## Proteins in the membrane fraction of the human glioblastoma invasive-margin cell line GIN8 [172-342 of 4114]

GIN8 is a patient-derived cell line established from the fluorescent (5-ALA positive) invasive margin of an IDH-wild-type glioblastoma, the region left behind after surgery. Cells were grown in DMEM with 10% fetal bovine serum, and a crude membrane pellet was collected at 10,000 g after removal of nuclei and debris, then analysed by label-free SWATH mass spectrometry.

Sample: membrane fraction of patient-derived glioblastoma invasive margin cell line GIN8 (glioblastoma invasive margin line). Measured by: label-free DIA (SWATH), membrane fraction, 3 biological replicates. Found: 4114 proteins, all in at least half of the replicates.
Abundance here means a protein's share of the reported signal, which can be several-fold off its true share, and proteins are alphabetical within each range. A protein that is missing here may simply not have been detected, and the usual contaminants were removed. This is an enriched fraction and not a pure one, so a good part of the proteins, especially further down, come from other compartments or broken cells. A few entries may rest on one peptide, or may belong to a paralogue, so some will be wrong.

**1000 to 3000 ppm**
Gene	Name	Known location
C1QBP	Complement component 1 Q subcomponent-binding protein, mitochondrial	mitochondrion and nucleus
COL6A1	Collagen alpha-1(VI) chain	secreted and extracellular space
COL6A2	Collagen alpha-2(VI) chain	secreted and extracellular space
GNAI2	Guanine nucleotide-binding protein G(i) subunit alpha-2	cytoplasm and cytoskeleton
H3C1/H3-3A/H3C15	Histone H3.1	nucleus and chromosome
MYL12B/MYL12A	Myosin regulatory light chain 12B	
MYL6	Myosin light polypeptide 6	
PGK1	Phosphoglycerate kinase 1	cytoplasm and cytosol
PLOD2	Procollagen-lysine,2-oxoglutarate 5-dioxygenase 2	rough endoplasmic reticulum membrane
RHOC	Rho-related GTP-binding protein RhoC	cell membrane and cleavage furrow
RPL15	Large ribosomal subunit protein eL15	cytoplasm
RPL17	Large ribosomal subunit protein uL22	cytoplasm
RPL19	Large ribosomal subunit protein eL19	cytoplasm
RPL32	Large ribosomal subunit protein eL32	cytoplasm
RPS10	Small ribosomal subunit protein eS10	cytoplasm and nucleus
RPS12	Small ribosomal subunit protein eS12	cytoplasm and nucleus
RPS14	Small ribosomal subunit protein uS11	cytoplasm and nucleus
RPS21	Small ribosomal subunit protein eS21	cytoplasm and cytosol
RPS5	Small ribosomal subunit protein uS7	cytoplasm and nucleus
RTN4	Reticulon-4	endoplasmic reticulum and cell membrane
SEPTIN2	Septin-2	cytoplasm and cytoskeleton
STEAP3	Metalloreductase STEAP3	endosome membrane
TPM3	Tropomyosin alpha-3 chain	cytoplasm and cytoskeleton
VAT1	Synaptic vesicle membrane protein VAT-1 homolog	cytoplasm and mitochondrion
VDAC2	Non-selective voltage-gated ion channel VDAC2	mitochondrion and membrane
ZC3HAV1	Zinc finger CCCH-type antiviral protein 1	cytoplasm and nucleus

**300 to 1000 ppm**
Symbol	Protein name	Known location
AAAS	Aladin	nucleus and nuclear pore complex
ACAA2	3-ketoacyl-CoA thiolase, mitochondrial	mitochondrion
ACADVL	Very long-chain specific acyl-CoA dehydrogenase, mitochondrial	mitochondrion
AHSA1	Activator of 90 kDa heat shock protein ATPase homolog 1	cytoplasm and cytosol
AKR1B1	Aldo-keto reductase family 1 member B1	cytoplasm
ALCAM	CD166 antigen	cell membrane and cell projection
ANPEP	Aminopeptidase N	cell membrane
APMAP	Adipocyte plasma membrane-associated protein	membrane
ARF6	ADP-ribosylation factor 6	cytoplasm and cytosol
ARL8B	ADP-ribosylation factor-like protein 8B	late endosome membrane and lysosome
ATAD3A	ATPase family AAA domain-containing protein 3A	mitochondrion
ATP1B3	Sodium/potassium-transporting ATPase subunit beta-3	apical cell membrane and basolateral cell membrane
ATP5F1C	ATP synthase F(1) complex subunit gamma, mitochondrial	mitochondrion
ATP5MG	ATP synthase F(0) complex subunit g, mitochondrial	mitochondrion
ATP5PO	ATP synthase peripheral stalk subunit OSCP, mitochondrial	mitochondrion
B2M	Beta-2-microglobulin	secreted and cell surface
CAND1	Cullin-associated NEDD8-dissociated protein 1	cytoplasm and nucleus
CAP1	Adenylyl cyclase-associated protein 1	cell membrane
CD151	CD151 antigen	cell membrane
CDC42	Cell division control protein 42 homolog	cell membrane and cytoplasm
CHID1	Chitinase domain-containing protein 1	secreted and lysosome
CKAP4	Cytoskeleton-associated protein 4	endoplasmic reticulum and cell membrane
CLIC1	Chloride intracellular channel protein 1	nucleus and cytoplasm
CLTC	Clathrin heavy chain 1	cytoplasmic vesicle membrane and membrane
COLGALT1	Procollagen galactosyltransferase 1	endoplasmic reticulum
COMT	Catechol O-methyltransferase	cytoplasm and cell membrane
COX6C	Cytochrome c oxidase subunit 6C	mitochondrion
CTSB	Cathepsin B	lysosome and melanosome
DDOST	Dolichyl-diphosphooligosaccharide--protein glycosyltransferase 48 kDa subunit	endoplasmic reticulum
DDX5	Probable ATP-dependent RNA helicase DDX5	nucleus and nucleolus
DLD	Dihydrolipoyl dehydrogenase, mitochondrial	mitochondrion and nucleus
DSG2	Desmoglein-2	cell membrane and cell junction
DSTN	Destrin	
DTYMK	Thymidylate kinase	
DVL2	Segment polarity protein dishevelled homolog DVL-2	cell membrane and cytoplasm
ECHS1	Enoyl-CoA hydratase, mitochondrial	mitochondrion
EDIL3	EGF-like repeat and discoidin I-like domain-containing protein 3	secreted
EIF4A3	Eukaryotic initiation factor 4A-III	nucleus and cytoplasm
ESYT1	Extended synaptotagmin-1	endoplasmic reticulum and cell membrane
EZR	Ezrin	apical cell membrane and cell projection
FKBP10	Peptidyl-prolyl cis-trans isomerase FKBP10	endoplasmic reticulum
FKBP1A	Peptidyl-prolyl cis-trans isomerase FKBP1A	cytoplasm and cytosol
G3BP1	Ras GTPase-activating protein-binding protein 1	cytoplasm and cytosol
GANAB	Neutral alpha-glucosidase AB	endoplasmic reticulum and Golgi
GATD3	Glutamine amidotransferase-like class 1 domain-containing protein 3, mitochondrial	mitochondrion
GDI2	Rab GDP dissociation inhibitor beta	cytoplasm and membrane
GNAI3	Guanine nucleotide-binding protein G(i) subunit alpha-3	cytoplasm and cell membrane
GNB2	Guanine nucleotide-binding protein G(I)/G(S)/G(T) subunit beta-2	cytoplasm and perinuclear region
GSTP1	Glutathione S-transferase P	cytoplasm and mitochondrion
H2AC4/H2AC25/H2AC6	Histone H2A type 1-B/E	nucleus and chromosome
HADHA	Trifunctional enzyme subunit alpha, mitochondrial	mitochondrion
HADHB	Trifunctional enzyme subunit beta, mitochondrial	mitochondrion and endoplasmic reticulum
HINT1	Adenosine 5'-monophosphoramidase HINT1	cytoplasm and nucleus
HLA-C	HLA class I histocompatibility antigen, C alpha chain	cell membrane and endoplasmic reticulum
HM13	Signal peptide peptidase	endoplasmic reticulum and membrane
HNRNPA1	Heterogeneous nuclear ribonucleoprotein A1	nucleus and cytoplasm
HNRNPA2B1	Heterogeneous nuclear ribonucleoproteins A2/B1	nucleus and nucleoplasm
HNRNPC	Heterogeneous nuclear ribonucleoproteins C1/C2	nucleus
HNRNPD	Heterogeneous nuclear ribonucleoprotein D0	nucleus and cytoplasm
HNRNPK	Heterogeneous nuclear ribonucleoprotein K	cytoplasm and nucleus
HNRNPM	Heterogeneous nuclear ribonucleoprotein M	nucleus and nucleolus
HNRNPR	Heterogeneous nuclear ribonucleoprotein R	nucleus and microsome
HNRNPU	Heterogeneous nuclear ribonucleoprotein U	nucleus and chromosome
HSPA1A/HSPA1B	Heat shock 70 kDa protein 1A	cytoplasm and nucleus
IGF2R	Cation-independent mannose-6-phosphate receptor	Golgi and endosome membrane
ITGA2	Integrin alpha-2	membrane
ITGA5	Integrin alpha-5	cell membrane and cell junction
LGALS3	Galectin-3	cytoplasm and nucleus
LGALS3BP	Galectin-3-binding protein	secreted and extracellular space
LMAN2	Vesicular integral-membrane protein VIP36	endoplasmic reticulum and Golgi
MGST1	Microsomal glutathione S-transferase 1	endoplasmic reticulum and mitochondrion
MGST3	Glutathione S-transferase 3, mitochondrial	mitochondrion
MIF	Macrophage migration inhibitory factor	secreted and cytoplasm
MIPEP	Mitochondrial intermediate peptidase	mitochondrion
MMP14	Matrix metalloproteinase-14	cell membrane and melanosome
MT-CO2	Cytochrome c oxidase subunit 2	mitochondrion
MYO1C	Unconventional myosin-Ic	cytoplasm and nucleus
NAP1L1	Nucleosome assembly protein 1-like 1	nucleus and melanosome
NPM1	Nucleophosmin	nucleus and nucleolus
PA2G4	Proliferation-associated protein 2G4	cytoplasm and nucleus
PABPC1	Polyadenylate-binding protein 1	cytoplasm and stress granule
PABPC4	Polyadenylate-binding protein 4	cytoplasm
PCNA	Proliferating cell nuclear antigen	nucleus
PDIA4	Protein disulfide-isomerase A4	endoplasmic reticulum and melanosome
PHB1	Prohibitin 1	mitochondrion and nucleus
PHB2	Prohibitin-2	mitochondrion and cytoplasm
PLEC	Plectin	cytoplasm and cytoskeleton
PLP2	Proteolipid protein 2	membrane
PRDX3	Thioredoxin-dependent peroxide reductase, mitochondrial	mitochondrion and cytoplasm
PTBP1	Polypyrimidine tract-binding protein 1	nucleus
PTPN9	Tyrosine-protein phosphatase non-receptor type 9	cytoplasm
QARS1	Glutamine--tRNA ligase	cytoplasm and cytosol
RAB14	Ras-related protein Rab-14	recycling endosome and early endosome membrane
RAB1A	Ras-related protein Rab-1A	Golgi and endoplasmic reticulum
RAB2A	Ras-related protein Rab-2A	endoplasmic reticulum and melanosome
RAB35	Ras-related protein Rab-35	cell membrane and membrane
RAN	GTP-binding nuclear protein Ran	nucleus and cytoplasm
RAP2B	Ras-related protein Rap-2b	recycling endosome membrane
RHOA	Transforming protein RhoA	cell membrane and cytoplasm
RPL18A	Large ribosomal subunit protein eL20	cytoplasm
RPL29	Large ribosomal subunit protein eL29	cytoplasm
RPL36	Large ribosomal subunit protein eL36	cytoplasm and cytosol
RPL5	Large ribosomal subunit protein uL18	cytoplasm and nucleus
RPN1	Dolichyl-diphosphooligosaccharide--protein glycosyltransferase subunit 1	endoplasmic reticulum and melanosome
RPN2	Dolichyl-diphosphooligosaccharide--protein glycosyltransferase subunit 2	endoplasmic reticulum
RPS15	Small ribosomal subunit protein uS19	cytoplasm
RPS17	Small ribosomal subunit protein eS17	cytoplasm and nucleus
RPS24	Small ribosomal subunit protein eS24	cytoplasm and nucleus
RPS27	Small ribosomal subunit protein eS27	cytoplasm and nucleus
SCAMP2	Secretory carrier-associated membrane protein 2	Golgi and recycling endosome membrane
SCP2	Sterol carrier protein 2	peroxisome and cytoplasm
SEC22B	Vesicle-trafficking protein SEC22b	endoplasmic reticulum and Golgi
SEC61A1	Protein transport protein Sec61 subunit alpha isoform 1	endoplasmic reticulum
SEPTIN11	Septin-11	cytoplasm and cytoskeleton
SEPTIN8	Septin-8	cytoplasm and cytoskeleton
SEPTIN9	Septin-9	cytoplasm and cytoskeleton
SERBP1	SERPINE1 mRNA-binding protein 1	cytoplasm and nucleus
SERPINH1	Serpin H1	endoplasmic reticulum
SET	Protein SET	cytoplasm and cytosol
SLC16A3	Monocarboxylate transporter 4	cell membrane and basolateral cell membrane
SLC25A24	Mitochondrial adenyl nucleotide antiporter SLC25A24	mitochondrion
SLC3A2	Amino acid transporter heavy chain SLC3A2	apical cell membrane and cell membrane
SND1	Staphylococcal nuclease domain-containing protein 1	cytoplasm and nucleus
SOD1	Superoxide dismutase [Cu-Zn]	cytoplasm and nucleus
SOD2	Superoxide dismutase [Mn], mitochondrial	mitochondrion
SRSF3	Serine/arginine-rich splicing factor 3	nucleus and cytoplasm
SSBP1	Single-stranded DNA-binding protein, mitochondrial	mitochondrion
SSR1	Translocon-associated protein subunit alpha	endoplasmic reticulum
SSR4	Translocon-associated protein subunit delta	endoplasmic reticulum
ST13	Hsc70-interacting protein	cytoplasm
SURF4	Surfeit locus protein 4	endoplasmic reticulum and Golgi
SYNCRIP	Heterogeneous nuclear ribonucleoprotein Q	cytoplasm and microsome
SYPL1	Synaptophysin-like protein 1	cytoplasmic vesicle membrane and melanosome
TAPBP	Tapasin	endoplasmic reticulum
TECR	Very-long-chain enoyl-CoA reductase	endoplasmic reticulum
TFRC	Transferrin receptor protein 1	cell membrane and melanosome
TGFBI	Transforming growth factor-beta-induced protein ig-h3	secreted and extracellular space
TKT	Transketolase	
TM9SF4	Transmembrane 9 superfamily member 4	membrane and Golgi
TPI1	Triosephosphate isomerase	cytoplasm
TUFM	Elongation factor Tu, mitochondrial	mitochondrion
VAPA	Vesicle-associated membrane protein-associated protein A	endoplasmic reticulum and cell membrane
VDAC3	Non-selective voltage-gated ion channel VDAC3	mitochondrion and membrane
YBX1	Y-box-binding protein 1	cytoplasm and nucleus
YWHAG	14-3-3 protein gamma	cytoplasm and cytosol